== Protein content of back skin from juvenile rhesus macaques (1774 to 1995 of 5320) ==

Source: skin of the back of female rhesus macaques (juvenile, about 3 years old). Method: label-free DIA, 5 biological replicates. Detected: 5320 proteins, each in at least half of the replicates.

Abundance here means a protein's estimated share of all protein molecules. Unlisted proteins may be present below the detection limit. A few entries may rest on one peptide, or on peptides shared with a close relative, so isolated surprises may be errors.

{"rank": 1774, "id": "NCK2", "description": "Cytoplasmic protein", "amount (ppm)": 25}
{"rank": 1775, "id": "MPHOSPH9", "description": "M-phase phosphoprotein 9", "amount (ppm)": 25}
{"rank": 1776, "id": "EGK_14912", "description": "Tubulin-specific chaperone C", "amount (ppm)": 25}
{"rank": 1777, "id": "CTBP1", "description": "C-terminal-binding protein 1", "amount (ppm)": 25}
{"rank": 1778, "id": "NME3", "description": "Nucleoside diphosphate kinase", "amount (ppm)": 25}
{"rank": 1779, "id": "F7C5U8", "description": "", "amount (ppm)": 25}
{"rank": 1780, "id": "CCL8", "description": "C-C motif chemokine", "amount (ppm)": 25}
{"rank": 1781, "id": "DPP3", "description": "Dipeptidyl peptidase 3", "amount (ppm)": 25}
{"rank": 1782, "id": "PSMC6", "description": "26S proteasome regulatory subunit 10B", "amount (ppm)": 25}
{"rank": 1783, "id": "CPSF6", "description": "Cleavage and polyadenylation specificity factor subunit 6", "amount (ppm)": 25}
{"rank": 1784, "id": "ABCA8", "description": "ATP binding cassette subfamily A member 8", "amount (ppm)": 25}
{"rank": 1785, "id": "PITHD1", "description": "PITH domain-containing protein 1", "amount (ppm)": 25}
{"rank": 1786, "id": "PER1", "description": "Period circadian regulator 1", "amount (ppm)": 25}
{"rank": 1787, "id": "GNAI3", "description": "G protein subunit alpha i3", "amount (ppm)": 25}
{"rank": 1788, "id": "TFAP2D", "description": "Transcription factor AP-2 delta", "amount (ppm)": 25}
{"rank": 1789, "id": "UCHL1", "description": "Ubiquitin carboxyl-terminal hydrolase", "amount (ppm)": 25}
{"rank": 1790, "id": "A0A1D5RAA7", "description": "", "amount (ppm)": 25}
{"rank": 1791, "id": "LAMTOR3", "description": "Ragulator complex protein LAMTOR3", "amount (ppm)": 25}
{"rank": 1792, "id": "PLCH1", "description": "Phosphoinositide phospholipase C", "amount (ppm)": 25}
{"rank": 1793, "id": "Mamu-B", "description": "MHC class I antigen", "amount (ppm)": 25}
{"rank": 1794, "id": "LRPAP1", "description": "LDL receptor related protein associated protein 1", "amount (ppm)": 25}
{"rank": 1795, "id": "NMRAL1", "description": "NmrA-like family domain-containing protein 1", "amount (ppm)": 25}
{"rank": 1796, "id": "PAK1", "description": "non-specific serine/threonine protein kinase", "amount (ppm)": 25}
{"rank": 1797, "id": "CORO1A", "description": "Coronin", "amount (ppm)": 25}
{"rank": 1798, "id": "ADK", "description": "Adenosine kinase", "amount (ppm)": 25}
{"rank": 1799, "id": "CHMP5", "description": "Charged multivesicular body protein 5", "amount (ppm)": 25}
{"rank": 1800, "id": "A0A0H4LFQ9", "description": "Immunglobulin light chain variable region", "amount (ppm)": 25}
{"rank": 1801, "id": "POR", "description": "NADPH--cytochrome P450 reductase", "amount (ppm)": 25}
{"rank": 1802, "id": "A0A1D5RD87", "description": "", "amount (ppm)": 25}
{"rank": 1803, "id": "LAMA4", "description": "Laminin subunit alpha-4", "amount (ppm)": 25}
{"rank": 1804, "id": "ANPEP", "description": "Aminopeptidase", "amount (ppm)": 25}
{"rank": 1805, "id": "HNRNPF", "description": "Heterogeneous nuclear ribonucleoprotein F", "amount (ppm)": 25}
{"rank": 1806, "id": "GON7", "description": "GON7 subunit of KEOPS complex", "amount (ppm)": 25}
{"rank": 1807, "id": "AIMP2", "description": "Aminoacyl tRNA synthase complex-interacting multifunctional protein 2", "amount (ppm)": 25}
{"rank": 1808, "id": "TJP2", "description": "Tight junction protein 2", "amount (ppm)": 25}
{"rank": 1809, "id": "STX4", "description": "Syntaxin-4", "amount (ppm)": 25}
{"rank": 1810, "id": "ADA", "description": "Adenosine deaminase", "amount (ppm)": 25}
{"rank": 1811, "id": "SCLY", "description": "Selenocysteine lyase", "amount (ppm)": 25}
{"rank": 1812, "id": "CKAP4", "description": "Cytoskeleton-associated protein 4", "amount (ppm)": 24}
{"rank": 1813, "id": "GMPPB", "description": "Mannose-1-phosphate guanylyltransferase catalytic subunit beta", "amount (ppm)": 24}
{"rank": 1814, "id": "F7GG28", "description": "", "amount (ppm)": 24}
{"rank": 1815, "id": "A0A1D5Q2F2", "description": "", "amount (ppm)": 24}
{"rank": 1816, "id": "F7C5P6", "description": "", "amount (ppm)": 24}
{"rank": 1817, "id": "GTF2A1", "description": "Ral transcription factor IIA subunit 1", "amount (ppm)": 24}
{"rank": 1818, "id": "RAB10", "description": "small monomeric GTPase", "amount (ppm)": 24}
{"rank": 1819, "id": "A0A1D5QUJ1", "description": "", "amount (ppm)": 24}
{"rank": 1820, "id": "EGK_14775", "description": "(3R)-3-hydroxyacyl-CoA dehydrogenase", "amount (ppm)": 24}
{"rank": 1821, "id": "EGK_06490", "description": "Lymphatic vessel endothelial hyaluronic acid receptor 1", "amount (ppm)": 24}
{"rank": 1822, "id": "A0A1D5QF29", "description": "", "amount (ppm)": 24}
{"rank": 1823, "id": "F6SEH5", "description": "", "amount (ppm)": 24}
{"rank": 1824, "id": "RAD21", "description": "RAD21 cohesin complex component", "amount (ppm)": 24}
{"rank": 1825, "id": "RPL8", "description": "Large ribosomal subunit protein uL2", "amount (ppm)": 24}
{"rank": 1826, "id": "BLOC1S5", "description": "Eukaryotic translation elongation factor 1 epsilon-1", "amount (ppm)": 24}
{"rank": 1827, "id": "DHRS11", "description": "Dehydrogenase/reductase SDR family member 11", "amount (ppm)": 24}
{"rank": 1828, "id": "EGK_04303", "description": "CAP-Gly domain-containing protein", "amount (ppm)": 24}
{"rank": 1829, "id": "HRAS", "description": "small monomeric GTPase", "amount (ppm)": 24}
{"rank": 1830, "id": "PCCA", "description": "Propionyl-CoA carboxylase alpha chain, mitochondrial", "amount (ppm)": 24}
{"rank": 1831, "id": "CAV2", "description": "Caveolin", "amount (ppm)": 24}
{"rank": 1832, "id": "NUDT2", "description": "Bis(5'-nucleosyl)-tetraphosphatase [asymmetrical]", "amount (ppm)": 24}
{"rank": 1833, "id": "PNN", "description": "Pinin", "amount (ppm)": 24}
{"rank": 1834, "id": "MYH10", "description": "Myosin-10", "amount (ppm)": 24}
{"rank": 1835, "id": "WNK2", "description": "non-specific serine/threonine protein kinase", "amount (ppm)": 24}
{"rank": 1836, "id": "TMEM33", "description": "Transmembrane protein 33", "amount (ppm)": 24}
{"rank": 1837, "id": "NAMPT", "description": "Nicotinamide phosphoribosyltransferase", "amount (ppm)": 24}
{"rank": 1838, "id": "GIMAP4", "description": "GTPase, IMAP family member 4", "amount (ppm)": 24}
{"rank": 1839, "id": "TRAPPC3", "description": "Trafficking protein particle complex subunit", "amount (ppm)": 24}
{"rank": 1840, "id": "APOC1B", "description": "Apolipoprotein C-I, basic form", "amount (ppm)": 24}
{"rank": 1841, "id": "DYRK4", "description": "Dual specificity tyrosine-phosphorylation-regulated kinase 4", "amount (ppm)": 24}
{"rank": 1842, "id": "H9EV60", "description": "", "amount (ppm)": 24}
{"rank": 1843, "id": "SCCPDH", "description": "Saccharopine dehydrogenase-like oxidoreductase", "amount (ppm)": 24}
{"rank": 1844, "id": "VAMP3", "description": "Vesicle associated membrane protein 3", "amount (ppm)": 24}
{"rank": 1845, "id": "LSM7", "description": "U6 snRNA-associated Sm-like protein LSm7", "amount (ppm)": 24}
{"rank": 1846, "id": "A0A1D5QTB6", "description": "", "amount (ppm)": 24}
{"rank": 1847, "id": "COPG1", "description": "Coatomer subunit gamma", "amount (ppm)": 24}
{"rank": 1848, "id": "UPF1", "description": "Regulator of nonsense transcripts 1", "amount (ppm)": 24}
{"rank": 1849, "id": "NT5C2", "description": "Cytosolic purine 5'-nucleotidase", "amount (ppm)": 24}
{"rank": 1850, "id": "MYOF", "description": "Myoferlin", "amount (ppm)": 24}
{"rank": 1851, "id": "ADD3", "description": "Gamma-adducin isoform a", "amount (ppm)": 24}
{"rank": 1852, "id": "QKI", "description": "KH domain-containing RNA-binding protein QKI", "amount (ppm)": 24}
{"rank": 1853, "id": "EGK_09520", "description": "Gamma-soluble NSF attachment protein", "amount (ppm)": 24}
{"rank": 1854, "id": "BCLAF1", "description": "BCL2 associated transcription factor 1", "amount (ppm)": 24}
{"rank": 1855, "id": "ADISSP", "description": "Adipose-secreted signaling protein", "amount (ppm)": 24}
{"rank": 1856, "id": "PEA15", "description": "Astrocytic phosphoprotein PEA-15", "amount (ppm)": 24}
{"rank": 1857, "id": "PCK2", "description": "Phosphoenolpyruvate carboxykinase [GTP], mitochondrial", "amount (ppm)": 24}
{"rank": 1858, "id": "MYOZ3", "description": "Myozenin 3", "amount (ppm)": 24}
{"rank": 1859, "id": "A0A1D5QN20", "description": "", "amount (ppm)": 24}
{"rank": 1860, "id": "PODN", "description": "Podocan", "amount (ppm)": 24}
{"rank": 1861, "id": "AP2A2", "description": "AP-2 complex subunit alpha", "amount (ppm)": 24}
{"rank": 1862, "id": "USP7", "description": "Ubiquitin carboxyl-terminal hydrolase 7", "amount (ppm)": 24}
{"rank": 1863, "id": "CSTA", "description": "Cystatin-A", "amount (ppm)": 23}
{"rank": 1864, "id": "PGLYRP2", "description": "Peptidoglycan recognition protein 2", "amount (ppm)": 23}
{"rank": 1865, "id": "APEH", "description": "Acylamino-acid-releasing enzyme", "amount (ppm)": 23}
{"rank": 1866, "id": "SERPINA6", "description": "Corticosteroid-binding globulin", "amount (ppm)": 23}
{"rank": 1867, "id": "F7EEB8", "description": "", "amount (ppm)": 23}
{"rank": 1868, "id": "RAB23", "description": "Ras-related protein Rab-23", "amount (ppm)": 23}
{"rank": 1869, "id": "DCXR", "description": "L-xylulose reductase", "amount (ppm)": 23}
{"rank": 1870, "id": "SLC44A2", "description": "Choline transporter-like protein", "amount (ppm)": 23}
{"rank": 1871, "id": "EGK_09508", "description": "Tubulin beta chain", "amount (ppm)": 23}
{"rank": 1872, "id": "LOC722485", "description": "Aldo-keto reductase family 1 member C8", "amount (ppm)": 23}
{"rank": 1873, "id": "F6RIU8", "description": "", "amount (ppm)": 23}
{"rank": 1874, "id": "ARL8B", "description": "ADP-ribosylation factor-like protein 8B", "amount (ppm)": 23}
{"rank": 1875, "id": "FABP3", "description": "Fatty acid binding protein 3", "amount (ppm)": 23}
{"rank": 1876, "id": "EGK_04526", "description": "PDZ GRASP-type domain-containing protein", "amount (ppm)": 23}
{"rank": 1877, "id": "EGK_06841", "description": "Caspase-1", "amount (ppm)": 23}
{"rank": 1878, "id": "A0A1D5Q808", "description": "", "amount (ppm)": 23}
{"rank": 1879, "id": "TOM1", "description": "Target of myb1 membrane trafficking protein", "amount (ppm)": 23}
{"rank": 1880, "id": "PPP2R2A", "description": "Serine/threonine-protein phosphatase 2A 55 kDa regulatory subunit B", "amount (ppm)": 23}
{"rank": 1881, "id": "RCN1", "description": "Reticulocalbin-1", "amount (ppm)": 23}
{"rank": 1882, "id": "EGK_03638", "description": "LIM zinc-binding domain-containing protein", "amount (ppm)": 23}
{"rank": 1883, "id": "EGK_21274", "description": "Ig-like domain-containing protein", "amount (ppm)": 23}
{"rank": 1884, "id": "SEPHS1", "description": "Selenide, water dikinase 1", "amount (ppm)": 23}
{"rank": 1885, "id": "PICALM", "description": "Phosphatidylinositol binding clathrin assembly protein", "amount (ppm)": 23}
{"rank": 1886, "id": "EGK_08692", "description": "Putative keratin-associated protein 10-like ENSP00000375147", "amount (ppm)": 23}
{"rank": 1887, "id": "A0A1D5Q8U3", "description": "", "amount (ppm)": 23}
{"rank": 1888, "id": "C1S", "description": "Complement C1s subcomponent", "amount (ppm)": 23}
{"rank": 1889, "id": "GNMT", "description": "Glycine N-methyltransferase", "amount (ppm)": 23}
{"rank": 1890, "id": "SMPX", "description": "Small muscular protein", "amount (ppm)": 23}
{"rank": 1891, "id": "A0A1D5Q7F7", "description": "", "amount (ppm)": 23}
{"rank": 1892, "id": "EGK_07779", "description": "Argininosuccinate synthase", "amount (ppm)": 23}
{"rank": 1893, "id": "F7H128", "description": "", "amount (ppm)": 23}
{"rank": 1894, "id": "DHCR7", "description": "7-dehydrocholesterol reductase", "amount (ppm)": 23}
{"rank": 1895, "id": "A0A1D5QCP1", "description": "", "amount (ppm)": 23}
{"rank": 1896, "id": "RAB25", "description": "Ras-related protein Rab-25", "amount (ppm)": 23}
{"rank": 1897, "id": "F7CZE2", "description": "", "amount (ppm)": 23}
{"rank": 1898, "id": "EGK_14006", "description": "Armadillo repeat-containing protein 10", "amount (ppm)": 23}
{"rank": 1899, "id": "Mamu-A", "description": "MHC class I antigen", "amount (ppm)": 23}
{"rank": 1900, "id": "SLC39A10", "description": "Solute carrier family 39 member 10", "amount (ppm)": 23}
{"rank": 1901, "id": "HMGCS1", "description": "Hydroxymethylglutaryl-CoA synthase", "amount (ppm)": 23}
{"rank": 1902, "id": "SUPT4H1", "description": "Transcription elongation factor SPT4", "amount (ppm)": 23}
{"rank": 1903, "id": "HEXA", "description": "Beta-hexosaminidase", "amount (ppm)": 23}
{"rank": 1904, "id": "F6Z628", "description": "", "amount (ppm)": 23}
{"rank": 1905, "id": "F6TSA3", "description": "", "amount (ppm)": 23}
{"rank": 1906, "id": "A0A1D5QWN5", "description": "Ig-like domain-containing protein", "amount (ppm)": 23}
{"rank": 1907, "id": "MARS1", "description": "Methionine--tRNA ligase, cytoplasmic", "amount (ppm)": 23}
{"rank": 1908, "id": "CAMK2G", "description": "calcium/calmodulin-dependent protein kinase", "amount (ppm)": 23}
{"rank": 1909, "id": "SERPINB2", "description": "Serpin family B member 2", "amount (ppm)": 23}
{"rank": 1910, "id": "AP1M1", "description": "AP-1 complex subunit mu-1", "amount (ppm)": 23}
{"rank": 1911, "id": "F6SMV6", "description": "", "amount (ppm)": 23}
{"rank": 1912, "id": "EGK_10481", "description": "Suprabasin", "amount (ppm)": 23}
{"rank": 1913, "id": "DDX39A", "description": "RNA helicase", "amount (ppm)": 23}
{"rank": 1914, "id": "STXBP3", "description": "Syntaxin-binding protein 3", "amount (ppm)": 22}
{"rank": 1915, "id": "ADSS2", "description": "Adenylosuccinate synthetase isozyme 2", "amount (ppm)": 22}
{"rank": 1916, "id": "A0A1D5QFV4", "description": "", "amount (ppm)": 22}
{"rank": 1917, "id": "TSN", "description": "Translin", "amount (ppm)": 22}
{"rank": 1918, "id": "A0A1D5Q105", "description": "", "amount (ppm)": 22}
{"rank": 1919, "id": "F6UG50", "description": "", "amount (ppm)": 22}
{"rank": 1920, "id": "MAP3K3", "description": "mitogen-activated protein kinase kinase kinase", "amount (ppm)": 22}
{"rank": 1921, "id": "ACTL6A", "description": "Actin-like protein 6A", "amount (ppm)": 22}
{"rank": 1922, "id": "A0A1D5Q7D1", "description": "", "amount (ppm)": 22}
{"rank": 1923, "id": "LARS", "description": "Leucine--tRNA ligase, cytoplasmic", "amount (ppm)": 22}
{"rank": 1924, "id": "SCIN", "description": "Scinderin", "amount (ppm)": 22}
{"rank": 1925, "id": "EGK_06591", "description": "Alpha-aminoadipic semialdehyde dehydrogenase", "amount (ppm)": 22}
{"rank": 1926, "id": "COL6A6", "description": "Collagen type VI alpha 6 chain", "amount (ppm)": 22}
{"rank": 1927, "id": "CASP3", "description": "Caspase-3", "amount (ppm)": 22}
{"rank": 1928, "id": "F7HAK4", "description": "", "amount (ppm)": 22}
{"rank": 1929, "id": "SERBP1", "description": "SERPINE1 mRNA binding protein 1", "amount (ppm)": 22}
{"rank": 1930, "id": "ACOT4", "description": "palmitoyl-CoA hydrolase", "amount (ppm)": 22}
{"rank": 1931, "id": "VPS25", "description": "Vacuolar protein-sorting-associated protein 25", "amount (ppm)": 22}
{"rank": 1932, "id": "VPS24", "description": "Charged multivesicular body protein 3 isoform 1", "amount (ppm)": 22}
{"rank": 1933, "id": "PRKAA1", "description": "5'-AMP-activated protein kinase catalytic subunit alpha-1", "amount (ppm)": 22}
{"rank": 1934, "id": "SMTN", "description": "Smoothelin", "amount (ppm)": 22}
{"rank": 1935, "id": "A0A1D5R0R4", "description": "", "amount (ppm)": 22}
{"rank": 1936, "id": "F7A202", "description": "", "amount (ppm)": 22}
{"rank": 1937, "id": "A0A1D5R907", "description": "", "amount (ppm)": 22}
{"rank": 1938, "id": "F7CSP8", "description": "", "amount (ppm)": 22}
{"rank": 1939, "id": "DYNC1I2", "description": "Cytoplasmic dynein 1 intermediate chain 2", "amount (ppm)": 22}
{"rank": 1940, "id": "EXOC4", "description": "Exocyst complex component Sec8", "amount (ppm)": 22}
{"rank": 1941, "id": "CISD2", "description": "CDGSH iron-sulfur domain-containing protein 2", "amount (ppm)": 22}
{"rank": 1942, "id": "SNAPIN", "description": "SNARE-associated protein Snapin", "amount (ppm)": 22}
{"rank": 1943, "id": "G7MIC8", "description": "", "amount (ppm)": 22}
{"rank": 1944, "id": "CSPG4", "description": "Chondroitin sulfate proteoglycan 4", "amount (ppm)": 22}
{"rank": 1945, "id": "F7A7F7", "description": "", "amount (ppm)": 22}
{"rank": 1946, "id": "A0A1D5R644", "description": "", "amount (ppm)": 22}
{"rank": 1947, "id": "PAIP1", "description": "Polyadenylate-binding protein-interacting protein 1", "amount (ppm)": 22}
{"rank": 1948, "id": "EGK_04259", "description": "Cytochrome c oxidase subunit", "amount (ppm)": 22}
{"rank": 1949, "id": "CELF2", "description": "CUGBP Elav-like family member 2", "amount (ppm)": 22}
{"rank": 1950, "id": "F7HKR1", "description": "", "amount (ppm)": 22}
{"rank": 1951, "id": "F7EFW1", "description": "Ectonucleoside triphosphate diphosphohydrolase 1", "amount (ppm)": 22}
{"rank": 1952, "id": "COPS4", "description": "COP9 signalosome complex subunit 4", "amount (ppm)": 22}
{"rank": 1953, "id": "AARS1", "description": "Alanine--tRNA ligase", "amount (ppm)": 22}
{"rank": 1954, "id": "C2", "description": "Complement C2", "amount (ppm)": 22}
{"rank": 1955, "id": "EXOSC6", "description": "Exosome complex component MTR3", "amount (ppm)": 22}
{"rank": 1956, "id": "A0A1D5Q2F0", "description": "", "amount (ppm)": 22}
{"rank": 1957, "id": "STX7", "description": "Syntaxin-7", "amount (ppm)": 22}
{"rank": 1958, "id": "A0A1D5Q3S8", "description": "", "amount (ppm)": 22}
{"rank": 1959, "id": "PSMD1", "description": "26S proteasome non-ATPase regulatory subunit 1", "amount (ppm)": 22}
{"rank": 1960, "id": "SBDS", "description": "Ribosome maturation protein SBDS", "amount (ppm)": 22}
{"rank": 1961, "id": "NUDC", "description": "Nuclear migration protein nudC", "amount (ppm)": 22}
{"rank": 1962, "id": "SERPINB10", "description": "Serpin B10", "amount (ppm)": 22}
{"rank": 1963, "id": "EGK_05571", "description": "U5 small nuclear ribonucleoprotein 200 kDa helicase", "amount (ppm)": 22}
{"rank": 1964, "id": "G7MJ16", "description": "", "amount (ppm)": 22}
{"rank": 1965, "id": "VARS1", "description": "Valine--tRNA ligase", "amount (ppm)": 22}
{"rank": 1966, "id": "RSL1D1", "description": "Ribosomal L1 domain-containing protein 1", "amount (ppm)": 22}
{"rank": 1967, "id": "A0A1D5QUF7", "description": "", "amount (ppm)": 22}
{"rank": 1968, "id": "BRD4", "description": "Bromodomain containing 4", "amount (ppm)": 22}
{"rank": 1969, "id": "EGK_17454", "description": "NAD(P)H oxidase (H2O2-forming)", "amount (ppm)": 22}
{"rank": 1970, "id": "IL1RN", "description": "Interleukin-1", "amount (ppm)": 22}
{"rank": 1971, "id": "FTO", "description": "Alpha-ketoglutarate-dependent dioxygenase FTO", "amount (ppm)": 22}
{"rank": 1972, "id": "RTN3", "description": "Reticulon", "amount (ppm)": 21}
{"rank": 1973, "id": "IL18", "description": "Interleukin-18", "amount (ppm)": 21}
{"rank": 1974, "id": "DAPL1", "description": "Death associated protein like 1", "amount (ppm)": 21}
{"rank": 1975, "id": "GYS2", "description": "Glycogen [starch] synthase", "amount (ppm)": 21}
{"rank": 1976, "id": "NIT1", "description": "Deaminated glutathione amidase", "amount (ppm)": 21}
{"rank": 1977, "id": "CCDC124", "description": "Coiled-coil domain containing 124", "amount (ppm)": 21}
{"rank": 1978, "id": "CA5B", "description": "Alpha-carbonic anhydrase domain-containing protein", "amount (ppm)": 21}
{"rank": 1979, "id": "OSGEP", "description": "N(6)-L-threonylcarbamoyladenine synthase", "amount (ppm)": 21}
{"rank": 1980, "id": "RANBP2", "description": "E3 SUMO-protein ligase RanBP2", "amount (ppm)": 21}
{"rank": 1981, "id": "MRPS36", "description": "28S ribosomal protein S36, mitochondrial", "amount (ppm)": 21}
{"rank": 1982, "id": "MMUT", "description": "Methylmalonyl-CoA mutase, mitochondrial", "amount (ppm)": 21}
{"rank": 1983, "id": "ARL15", "description": "ADP-ribosylation factor-like protein 15", "amount (ppm)": 21}
{"rank": 1984, "id": "EFTUD2", "description": "116 kDa U5 small nuclear ribonucleoprotein component", "amount (ppm)": 21}
{"rank": 1985, "id": "LOC702125", "description": "AAA+ ATPase domain-containing protein", "amount (ppm)": 21}
{"rank": 1986, "id": "A0A1D5Q2Z9", "description": "", "amount (ppm)": 21}
{"rank": 1987, "id": "F6PUT7", "description": "", "amount (ppm)": 21}
{"rank": 1988, "id": "DPY30", "description": "Protein dpy-30 homolog", "amount (ppm)": 21}
{"rank": 1989, "id": "ANXA3", "description": "Annexin", "amount (ppm)": 21}
{"rank": 1990, "id": "C16H17orf49", "description": "BPTF-associated chromatin complex component 1", "amount (ppm)": 21}
{"rank": 1991, "id": "NPLOC4", "description": "Nuclear protein localization protein 4 homolog", "amount (ppm)": 21}
{"rank": 1992, "id": "PAICS", "description": "Bifunctional phosphoribosylaminoimidazole carboxylase/phosphoribosylaminoimidazole succinocarboxamide synthetase", "amount (ppm)": 21}
{"rank": 1993, "id": "GRN", "description": "Progranulin", "amount (ppm)": 21}
{"rank": 1994, "id": "PFKL", "description": "ATP-dependent 6-phosphofructokinase", "amount (ppm)": 21}
{"rank": 1995, "id": "H9ENV5", "description": "", "amount (ppm)": 21}